Rattus norvegicus Wapl (Wings apart-like protein homolog)

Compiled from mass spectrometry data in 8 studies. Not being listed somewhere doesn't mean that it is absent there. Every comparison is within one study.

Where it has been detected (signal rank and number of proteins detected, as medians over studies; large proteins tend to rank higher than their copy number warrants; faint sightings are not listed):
  heart primordium  rank 1900 of 7200 (1 study)
  primitive heart tube  rank 2200 of 7100 (1 study)
  thymus  rank 1900 of 3800 (1 study)
  INS-1E cells  rank 3400 of 10000 (1 study)
  INS-1 cells  rank 2700 of 5000 (1 study)
  spermatids  rank 2500 of 4200 (1 study)
  neurointermediate lobe of pituitary  rank 3600 of 7000 (1 study)
  NR8383 cells  rank 3600 of 6000 (1 study)
  cultured neuronal cells  rank 4200 of 6300 (1 study)

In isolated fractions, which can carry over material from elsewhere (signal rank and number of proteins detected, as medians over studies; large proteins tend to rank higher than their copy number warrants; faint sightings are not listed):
  INS-1E cells, membranes  rank 1700 of 9300 (1 study)

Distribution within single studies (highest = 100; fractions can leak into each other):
  fractions of INS-1E cells: membranes 100, whole 41, nucleus 35, cytoplasm 7

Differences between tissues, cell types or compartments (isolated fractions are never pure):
  cytoplasm vs total lysate, in Rattus norvegicus INS-1E cells: 7.4x lower (n=3)
  membrane fraction vs total lysate, in Rattus norvegicus INS-1E cells: 2x higher (n=3)